Sar1a, Small COPII coat GTPase SAR1A in Mus musculus (entries 1 to 171 of 342)

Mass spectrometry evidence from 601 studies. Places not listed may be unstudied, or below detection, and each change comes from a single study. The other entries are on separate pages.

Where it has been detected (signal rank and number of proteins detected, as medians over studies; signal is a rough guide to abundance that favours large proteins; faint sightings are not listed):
Paneth cells	no. 250 of 4600 (1 study)
Paneth cells (Mus musculus with Salmonella enterica)	no. 260 of 4600 (1 study)
pancreatic epithelial cells	no. 330 of 5400 (1 study)
C2C12 cells	no. 360 of 6100 (2 studies, 340 to 380)
rectus femoris muscle	no. 280 of 2700 (1 study)
quadriceps muscle	no. 340 of 3100 (3 studies, 170 to 780)
peritoneal macrophages	no. 510 of 6800 (1 study)
3T3-L1 adipocytes	no. 340 of 3000 (1 study)
pancreas	no. 520 of 7000 (3 studies, 470 to 1600)
gastrocnemius muscle	no. 430 of 4100 (3 studies, 200 to 1700)
pancreatic islets	no. 530 of 5700 (6 studies, 120 to 1000)
pluripotent stem cells	no. 620 of 7000 (1 study)
tenocytes	no. 600 of 6200 (1 study)
calvarial osteoblasts	no. 540 of 4800 (1 study)
pancreatic cancer cells	no. 660 of 7100 (1 study)
marginal zone B cells	no. 550 of 4900 (1 study)
splenic marginal zone B cells	no. 550 of 4900 (1 study)
Hoxb8-derived macrophages	no. 580 of 5100 (2 studies, 340 to 830)
GT1-7 cells	no. 500 of 3700 (1 study)
forepaw	no. 510 of 3500 (1 study)
T cells	no. 720 of 6100 (3 studies, 600 to 2700)
splenic red pulp macrophages	no. 740 of 6400 (1 study)
hippocampal neurons	no. 850 of 8000 (1 study)
thoracic aorta	no. 850 of 7900 (1 study)
embryonic cerebral cortex	no. 750 of 6200 (2 studies, 450 to 1100)
MIN6 cells	no. 730 of 5600 (2 studies, 190 to 1300)
gonadal white adipocytes	no. 860 of 7600 (1 study)
activated splenocytes	no. 700 of 5000 (1 study)
blood myeloid cells	no. 770 of 6000 (1 study)
cortical cultures	no. 660 of 4200 (1 study)
adipose tissue	no. 820 of 6500 (1 study)
skin fibroblasts	no. 750 of 5400 (1 study)
granulosa cells	no. 580 of 3200 (1 study)
CD8+ T cells	no. 840 of 6500 (11 studies, middle half 800 to 1500)
natural killer cells	no. 720 of 4600 (2 studies, 490 to 950)
back skin	no. 650 of 3600 (1 study)
somites	no. 940 of 7500 (1 study)
nucleus pulposus	no. 710 of 4300 (1 study)
lung adenocarcinoma cells	no. 810 of 5500 (1 study)
visceral adipose tissue	no. 1000 of 8700 (1 study)
C2C12 myotubes	no. 670 of 3700 (4 studies, 420 to 1200)
embryonic fibroblasts	no. 760 of 4800 (22 studies, middle half 590 to 1500)
neocortex	no. 800 of 5100 (1 study)
hematopoietic progenitor cells	no. 910 of 6600 (1 study)
periodontal ligament	no. 260 of 500 (1 study)
cortical cultures (Mus musculus with Human alphaherpesvirus 1)	no. 750 of 4100 (1 study)
iKras PDAC cells	no. 850 of 5100 (1 study)
Hoxb8 progenitor cells	no. 820 of 4800 (1 study)
late 2-cell embryo	no. 860 of 5200 (2 studies, 470 to 1300)
Pfa1 cells	no. 770 of 4100 (1 study)
lacrimal gland	no. 470 of 1500 (1 study)
NIH-3T3 cells	no. 810 of 4300 (7 studies, 480 to 1400)
gastruloids	no. 880 of 5000 (1 study)
pericytes	no. 880 of 5000 (1 study)
MII oocytes	no. 760 of 3800 (4 studies, 360 to 1400)
posterior presomitic mesoderm	no. 1100 of 7400 (1 study)
anterior presomitic mesoderm	no. 1100 of 7500 (1 study)
RAW264.7 cells (Mus musculus with Streptococcus suis)	no. 660 of 2800 (1 study)
Hoxb8-derived neutrophils	no. 790 of 3900 (1 study)
E0771 cells	no. 980 of 6000 (1 study)
soleus muscle	no. 760 of 3500 (4 studies, 350 to 1500)
microglia	no. 1000 of 6100 (8 studies, middle half 620 to 2000)
frontal cortex	no. 870 of 4200 (3 studies, 330 to 1500)
proximal colon	no. 1000 of 5900 (1 study)
fibroblasts	no. 1100 of 6400 (2 studies)
CD4+ T cells	no. 1100 of 6600 (8 studies, middle half 1000 to 1200)
retina	no. 920 of 4500 (10 studies, middle half 610 to 2000)
late 1-cell embryo	no. 1000 of 5200 (2 studies, 500 to 1500)
bone marrow-derived macrophages (Mus musculus with Mycobacterium avium)	no. 640 of 2100 (1 study)
neural stem cells	no. 880 of 4000 (3 studies, 690 to 1300)
NCU10K cells	no. 840 of 3600 (1 study)
IMG microglial cells	no. 1200 of 7700 (2 studies)
retinal progenitor cells	no. 990 of 4700 (1 study)
colon	no. 880 of 3700 (10 studies, middle half 730 to 1700)
Hepa 1-6 cells	no. 1100 of 6100 (2 studies, 630 to 1700)
cortical neurons (Mus musculus with West Nile virus)	no. 1000 of 4800 (1 study)
LM3 cells	no. 1100 of 5800 (1 study)
MPC3 cells	no. 740 of 2500 (1 study)
bone marrow-derived macrophages	no. 1100 of 5600 (10 studies, middle half 750 to 2200)
head	no. 1100 of 5800 (1 study)
middle cerebral artery	no. 500 of 1100 (1 study)
activated B cells	no. 1400 of 7800 (2 studies, 1100 to 1600)
prostate	no. 860 of 3100 (2 studies, 420 to 1300)
oocytes and preimplantation embryos	no. 800 of 2600 (1 study)
oocytes	no. 970 of 3800 (4 studies, 730 to 2600)
mIMCD-3 cells	no. 1100 of 5100 (2 studies, 520 to 1700)
preosteoclasts	no. 1200 of 5600 (1 study)
hypothalamus	no. 1000 of 3900 (7 studies, 250 to 1300)
distal colon	no. 1200 of 6000 (1 study)
epididymal white adipose tissue	no. 1100 of 4600 (4 studies, 480 to 2900)
CLU177 cells	no. 1000 of 4100 (1 study)
skin	no. 840 of 2700 (3 studies, 640 to 3100)
muscle-tendon junction	no. 950 of 3400 (1 study)
lung fibroblasts	no. 1400 of 7100 (1 study)
Renca cells	no. 500 of 920 (1 study)
bone marrow	no. 840 of 2600 (3 studies, 640 to 930)
rod photoreceptors	no. 540 of 1100 (1 study)
hippocampal CA pyramidal cell layer	no. 1000 of 3800 (1 study)
colon (Mus musculus with Citrobacter rodentium)	no. 1200 of 4700 (1 study)
dentate gyrus granule cell layer	no. 1000 of 3700 (1 study)
Ba/F3 cells	no. 1200 of 4900 (3 studies, 780 to 1200)
thalamus	no. 1600 of 8800 (1 study)
testis	no. 1300 of 5500 (8 studies, middle half 1100 to 1700)
dentate gyrus	no. 1200 of 4700 (1 study)
AML cells	no. 1300 of 5600 (1 study)
right ventricle	no. 1200 of 4900 (3 studies, 970 to 2000)
left atrium	no. 1300 of 5300 (2 studies, 1000 to 1500)
liver endothelial cells	no. 1100 of 4100 (1 study)
morula	no. 1200 of 4300 (2 studies, 820 to 1500)
aorta	no. 1000 of 3200 (4 studies, 580 to 2200)
heart infarct border zone	no. 970 of 2900 (1 study)
cone photoreceptors	no. 600 of 1100 (1 study)
small mesenteric artery	no. 590 of 1100 (1 study)
cortical neurons	no. 1400 of 5800 (6 studies, 810 to 2400)
pulmonary artery smooth muscle cells	no. 860 of 2200 (1 study)
embryo	no. 1300 of 5400 (2 studies)
lung neutrophils	no. 1200 of 4000 (2 studies, 1100 to 1200)
right atrium	no. 1400 of 5500 (2 studies, 1000 to 1700)
ileum	no. 1100 of 3800 (2 studies, 1100 to 1200)
stomach	no. 1600 of 8000 (2 studies, 650 to 2600)
macrophages	no. 1400 of 5500 (2 studies, 1200 to 1500)
sublingual gland	no. 1200 of 3900 (1 study)
blood plasma	no. 910 of 2400 (1 study)
4-cell embryo	no. 1100 of 3600 (2 studies)
blood progenitor cells	no. 1700 of 8300 (1 study)
Th17 cells	no. 1300 of 4600 (2 studies, 1200 to 1400)
leukemia stem cells	no. 1500 of 6100 (2 studies, 1400 to 1600)
alveolar macrophages	no. 1200 of 4000 (1 study)
neural progenitor cells	no. 1300 of 4600 (2 studies, 920 to 1700)
spinal cord macrophages	no. 1700 of 8400 (1 study)
BV-2 cells	no. 1600 of 7100 (2 studies, 1000 to 2200)
bone marrow inflammatory monocytes	no. 1600 of 6700 (1 study)
cerebellum	no. 1500 of 6000 (7 studies, 770 to 2400)
suprachiasmatic nucleus	no. 760 of 1500 (1 study)
brain endothelial cells	no. 1300 of 4300 (5 studies, 980 to 1400)
cecal submucosal edema	no. 900 of 2100 (1 study)
thymus	no. 1800 of 7900 (2 studies, 1100 to 2400)
MutuDC cells	no. 1600 of 6400 (1 study)
liver sinusoidal endothelial cells	no. 1600 of 6500 (1 study)
lung	no. 1500 of 5400 (18 studies, middle half 1100 to 2300)
subcutaneous adipose tissue	no. 1600 of 6200 (2 studies, 1000 to 2200)
glomerular endothelial cells	no. 1300 of 4000 (1 study)
B16 cells	no. 1500 of 5600 (1 study)
hepatocytes	no. 1400 of 4900 (4 studies, 700 to 2400)
podocytes	no. 1200 of 3500 (1 study)
blood basophils	no. 1200 of 3700 (1 study)
tendon	no. 1200 of 3600 (1 study)
striatum	no. 1600 of 5700 (7 studies, 700 to 5400)
cortico-hippocampal neurons	no. 1300 of 3800 (1 study)
peritoneal mast cells	no. 1400 of 4700 (1 study)
hippocampal slice culture	no. 870 of 1700 (1 study)
left ventricle	no. 1500 of 4900 (4 studies, 990 to 2600)
skeletal muscle	no. 1200 of 3500 (10 studies, middle half 1100 to 1500)
spleen	no. 1800 of 6800 (10 studies, middle half 1200 to 2300)
forebrain	no. 1900 of 7600 (1 study)
2-cell embryo	no. 1000 of 2200 (1 study)
medial prefrontal cortex	no. 1100 of 2400 (1 study)
embryonic stem cells	no. 1500 of 4900 (23 studies, middle half 1000 to 1800)
lens fiber cells	no. 1000 of 2300 (1 study)
prefrontal cortex	no. 1600 of 5600 (4 studies, 1200 to 2200)
spinal cord neural stem cells	no. 1600 of 5400 (1 study)
corpus callosum	no. 1600 of 5100 (2 studies, 1100 to 2000)
CT26 cells	no. 1000 of 2100 (1 study)
heart left ventricle	no. 1200 of 2900 (3 studies, 890 to 1900)
primary neurons	no. 2100 of 9200 (1 study)
8-cell embryo	no. 1400 of 3900 (2 studies, 1200 to 1500)
bEnd.3 cells	no. 1600 of 5300 (2 studies, 1200 to 2000)
olfactory bulb	no. 1500 of 4800 (2 studies, 1500 to 1600)
mesangial cells	no. 1300 of 3500 (1 study)
cortical thymic epithelial cells	no. 1200 of 2900 (1 study)
B16-F10 cells	no. 2000 of 7400 (1 study)